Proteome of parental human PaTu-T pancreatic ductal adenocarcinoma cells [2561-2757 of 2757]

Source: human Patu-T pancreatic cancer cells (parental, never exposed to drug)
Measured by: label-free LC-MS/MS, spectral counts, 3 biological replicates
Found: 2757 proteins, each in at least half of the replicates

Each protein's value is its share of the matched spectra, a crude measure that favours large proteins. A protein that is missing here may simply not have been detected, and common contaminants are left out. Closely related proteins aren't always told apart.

| rank | gene | amount (ppm) |
| --- | --- | --- |
| 2561 | PEF1 | 45 |
| 2562 | DIAPH3 | 45 |
| 2563 | SLC2A1 | 45 |
| 2564 | PNPLA2 | 45 |
| 2565 | GAA | 40 |
| 2566 | ALG1 | 40 |
| 2567 | ATAD3A | 40 |
| 2568 | VPS37B | 40 |
| 2569 | GNL3L | 40 |
| 2570 | STK39 | 40 |
| 2571 | UFM1 | 40 |
| 2572 | NDC1 | 40 |
| 2573 | ZNF207 | 40 |
| 2574 | UNG | 40 |
| 2575 | OSGEP | 40 |
| 2576 | ADGRE5 | 39 |
| 2577 | UTP3 | 39 |
| 2578 | RBBP5 | 39 |
| 2579 | HNRNPLL | 39 |
| 2580 | EGLN1 | 39 |
| 2581 | QSOX2 | 39 |
| 2582 | MRPL41 | 39 |
| 2583 | IGBP1 | 39 |
| 2584 | SQLE | 39 |
| 2585 | GPT2 | 39 |
| 2586 | HIBCH | 38 |
| 2587 | DNAJC17 | 38 |
| 2588 | FLYWCH2 | 38 |
| 2589 | KIF20A | 38 |
| 2590 | POLA1 | 38 |
| 2591 | BAZ1B | 38 |
| 2592 | CARHSP1 | 38 |
| 2593 | SRXN1 | 38 |
| 2594 | PIEZO1 | 38 |
| 2595 | CHMP4C | 38 |
| 2596 | C8orf33 | 38 |
| 2597 | TNPO3 | 37 |
| 2598 | HINT2 | 37 |
| 2599 | RACGAP1 | 37 |
| 2600 | L2HGDH | 37 |
| 2601 | SLAIN2 | 37 |
| 2602 | VPS45 | 37 |
| 2603 | USP22 | 37 |
| 2604 | RAB23 | 37 |
| 2605 | FBXO2 | 37 |
| 2606 | USP36 | 37 |
| 2607 | SHTN1 | 37 |
| 2608 | NCOA5 | 37 |
| 2609 | LMF2 | 37 |
| 2610 | GINS4 | 37 |
| 2611 | ADPGK | 37 |
| 2612 | BLVRA | 37 |
| 2613 | AURKA | 37 |
| 2614 | WDR62 | 37 |
| 2615 | URB1 | 37 |
| 2616 | CPD | 37 |
| 2617 | TDP2 | 37 |
| 2618 | EIF4E | 37 |
| 2619 | SP1 | 37 |
| 2620 | RBM34 | 37 |
| 2621 | BRCC3 | 37 |
| 2622 | MRPL19 | 37 |
| 2623 | SRP9 | 37 |
| 2624 | UBE2M | 37 |
| 2625 | CCDC51 | 37 |
| 2626 | SEC11A | 37 |
| 2627 | RPP30 | 37 |
| 2628 | HSF1 | 37 |
| 2629 | SNTB2 | 37 |
| 2630 | RIPK1 | 37 |
| 2631 | TOMM20 | 37 |
| 2632 | SFXN4 | 37 |
| 2633 | GPX8 | 37 |
| 2634 | LEO1 | 37 |
| 2635 | PRCC | 37 |
| 2636 | SLCO4A1 | 37 |
| 2637 | FANCD2 | 37 |
| 2638 | RAB5B | 37 |
| 2639 | LSM4 | 37 |
| 2640 | MRPS21 | 37 |
| 2641 | VAC14 | 37 |
| 2642 | ZMYM3 | 37 |
| 2643 | DHX8 | 37 |
| 2644 | MESD | 37 |
| 2645 | IAH1 | 37 |
| 2646 | CC2D1A | 37 |
| 2647 | AAGAB | 37 |
| 2648 | ERC1 | 37 |
| 2649 | TCEAL4 | 37 |
| 2650 | ITCH | 37 |
| 2651 | SLC29A1 | 37 |
| 2652 | NUF2 | 37 |
| 2653 | POLR1E | 37 |
| 2654 | TM9SF3 | 37 |
| 2655 | ANKFY1 | 37 |
| 2656 | COMMD3 | 37 |
| 2657 | PAXBP1 | 37 |
| 2658 | KIF23 | 37 |
| 2659 | ATRX | 37 |
| 2660 | EXOC5 | 37 |
| 2661 | PPP1R21 | 37 |
| 2662 | GTF2E2 | 37 |
| 2663 | DNAJB1 | 37 |
| 2664 | ERCC3 | 37 |
| 2665 | RALA | 37 |
| 2666 | SNAP29 | 37 |
| 2667 | NIPSNAP2 | 37 |
| 2668 | ARHGEF10 | 37 |
| 2669 | NME4 | 37 |
| 2670 | HMGCL | 37 |
| 2671 | SCAF8 | 37 |
| 2672 | MGMT | 37 |
| 2673 | FKBP11 | 36 |
| 2674 | REPS1 | 36 |
| 2675 | LSM8 | 36 |
| 2676 | PPM1F | 36 |
| 2677 | UNC119B | 36 |
| 2678 | LGALS3BP | 36 |
| 2679 | GTPBP1 | 36 |
| 2680 | NXN | 36 |
| 2681 | LARS2 | 36 |
| 2682 | WDR33 | 36 |
| 2683 | LLGL1 | 36 |
| 2684 | MAPKAPK3 | 36 |
| 2685 | FMNL2 | 36 |
| 2686 | FRMD6 | 36 |
| 2687 | RABL6 | 36 |
| 2688 | TMEM115 | 36 |
| 2689 | XPC | 36 |
| 2690 | MNAT1 | 36 |
| 2691 | PLBD2 | 35 |
| 2692 | KATNB1 | 35 |
| 2693 | TUBGCP3 | 35 |
| 2694 | PARP4 | 35 |
| 2695 | CASP4 | 35 |
| 2696 | SRA1 | 35 |
| 2697 | CWF19L1 | 35 |
| 2698 | GNA13 | 35 |
| 2699 | CEBPZ | 35 |
| 2700 | CPSF7 | 35 |
| 2701 | WWC1 | 35 |
| 2702 | SBNO1 | 35 |
| 2703 | GIT2 | 35 |
| 2704 | WDR11 | 35 |
| 2705 | REXO4 | 35 |
| 2706 | MARK2 | 35 |
| 2707 | AMFR | 35 |
| 2708 | RNF214 | 35 |
| 2709 | WAC | 35 |
| 2710 | ATM | 35 |
| 2711 | RPS6KA3 | 35 |
| 2712 | LIMS1 | 35 |
| 2713 | GFUS | 35 |
| 2714 | ORC3 | 35 |
| 2715 | SNRPC | 35 |
| 2716 | SPAG7 | 35 |
| 2717 | RBM7 | 35 |
| 2718 | SRSF5 | 35 |
| 2719 | VPS26C | 34 |
| 2720 | SMG8 | 34 |
| 2721 | PLXNB2 | 34 |
| 2722 | ITGAV | 34 |
| 2723 | CNP | 34 |
| 2724 | TBP | 34 |
| 2725 | SVIL | 34 |
| 2726 | FHL2 | 34 |
| 2727 | MEN1 | 34 |
| 2728 | CDK6 | 34 |
| 2729 | GLA | 34 |
| 2730 | WDFY1 | 34 |
| 2731 | PHF5A | 34 |
| 2732 | FASTKD5 | 34 |
| 2733 | CTH | 34 |
| 2734 | SLC1A4 | 34 |
| 2735 | PSME4 | 34 |
| 2736 | NDUFAF2 | 34 |
| 2737 | CCDC50 | 34 |
| 2738 | AKAP8L | 34 |
| 2739 | AAAS | 34 |
| 2740 | MAGT1 | 34 |
| 2741 | APOBEC3C | 34 |
| 2742 | TJP2 | 34 |
| 2743 | MTX1 | 34 |
| 2744 | PIP4K2A | 34 |
| 2745 | NDUFA5 | 34 |
| 2746 | PPP1R10 | 34 |
| 2747 | ERGIC1 | 34 |
| 2748 | SUGP1 | 34 |
| 2749 | GRIPAP1 | 34 |
| 2750 | IBA57 | 34 |
| 2751 | UTP25 | 34 |
| 2752 | SMURF2 | 34 |
| 2753 | SEPTIN8 | 34 |
| 2754 | KLC4 | 34 |
| 2755 | POM121C/POM121 | 34 |
| 2756 | COG2 | 34 |
| 2757 | CHCHD2 | 34 |